**Schizosaccharomyces pombe Vacuolar protein sorting-associated protein 17 (vps17) [Q9URW7]**

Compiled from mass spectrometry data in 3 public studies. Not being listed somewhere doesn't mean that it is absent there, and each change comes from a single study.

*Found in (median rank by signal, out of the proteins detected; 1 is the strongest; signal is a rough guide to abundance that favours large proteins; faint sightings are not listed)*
cultured cells — no. 1500 of 3000 (2 studies, 1200 to 1800)

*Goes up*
Schizosaccharomyces pombe whole-cell lysates; phosphate-free medium for 4 h vs before starvation: 1.5x
Schizosaccharomyces pombe whole-cell lysates; phosphate-free medium for 8 h vs before starvation: 1.6x
Schizosaccharomyces pombe whole-cell lysates; phosphate-free medium for 12 h vs before starvation: 1.5x